HSPH1 – Heat shock protein 105 kDa in Canis lupus

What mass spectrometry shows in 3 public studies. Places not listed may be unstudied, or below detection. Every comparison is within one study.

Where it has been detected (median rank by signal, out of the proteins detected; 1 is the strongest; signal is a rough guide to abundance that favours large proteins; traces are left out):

MDCK cells (Canis lupus familiaris with Influenza A virus); #330 of 1300 (1 study)
SI-6 cells (Canis lupus familiaris with Influenza A virus); #330 of 1300 (1 study)
endothelial colony-forming cells; #1500 of 7200 (1 study)

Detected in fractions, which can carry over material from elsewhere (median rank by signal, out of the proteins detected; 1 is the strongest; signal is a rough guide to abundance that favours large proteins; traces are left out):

MDCK cells, extracellular vesicles; #160 of 570 (1 study)